**Saccharomyces cerevisiae Cysteine desulfurase, mitochondrial (NFS1)**

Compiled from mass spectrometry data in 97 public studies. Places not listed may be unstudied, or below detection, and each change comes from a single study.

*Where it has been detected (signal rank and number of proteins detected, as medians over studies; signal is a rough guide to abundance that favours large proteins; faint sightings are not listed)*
• meiotic cells | no. 640 of 2600 (1 study)
• cultured cells | no. 900 of 3000 (82 studies, middle half 740 to 1100)

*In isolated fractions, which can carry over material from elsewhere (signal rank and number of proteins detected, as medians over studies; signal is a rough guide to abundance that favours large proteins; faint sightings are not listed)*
• cultured cells, mitochondria | no. 140 of 2600 (7 studies, 49 to 380)
• cultured cells, 3,000 g pellet | no. 360 of 3900 (1 study)
• cultured cells, 1,000 g pellet | no. 410 of 3900 (1 study)
• cultured cells, chromatin | no. 650 of 4000 (1 study)
• cultured cells, nucleus | no. 700 of 3400 (2 studies, 630 to 760)
• cultured cells, 6,000 g pellet | no. 1100 of 4000 (1 study)

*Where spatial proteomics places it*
• mitochondrion | yeast cells

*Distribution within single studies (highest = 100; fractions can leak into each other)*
• fractions of cultured cells: 3,000 g pellet 100, 1,000 g pellet 67, 6,000 g pellet 21

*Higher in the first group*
• Saccharomyces cerevisiae chemostat cultures at dilution rate 0.2 per hour | nitrogen limitation (C/N 50) vs carbon limitation | 1.3-fold (n=2)
• Saccharomyces cerevisiae BY4741 cells grown in YPD | 41°C for 4 h vs 25°C, in wild-type | 1.5-fold (n=3)

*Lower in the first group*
• Saccharomyces cerevisiae bioethanol strain Ethanol Red grown in anaerobic glucose-limited chemostats | 12 °C vs 30 °C | 4.5-fold (n=3)
• Saccharomyces cerevisiae cells grown in synthetic complete glucose medium | ups1Δ vs wild type | 2-fold (n=4)

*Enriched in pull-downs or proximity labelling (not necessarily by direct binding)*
• anti-GFP pull-downs from phosphate-starved (8 h) Saccharomyces cerevisiae cells | Atg11-3GFP pull-down vs GFP alone | quantified only in Atg11-GFP (n=4)
• Protein A affinity purifications from Saccharomyces cerevisiae mitochondria | Mic60-PA pull-down vs untagged wild-type control | 2.4-fold (n=4)
• streptavidin pull-downs of biotinylated proteins from isolated mitochondria of Saccharomyces cerevisiae | intermembrane space APEX vs no APEX, wild type | quantified only in WT IMS-APEX (n=4)

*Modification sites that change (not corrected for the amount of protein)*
• S35 phosphorylation (P25374): Saccharomyces cerevisiae wild-type cells grown in synthetic dextrose complete medium | nitrogen starvation vs exponential growth, wild type | 3-fold lower (n=6)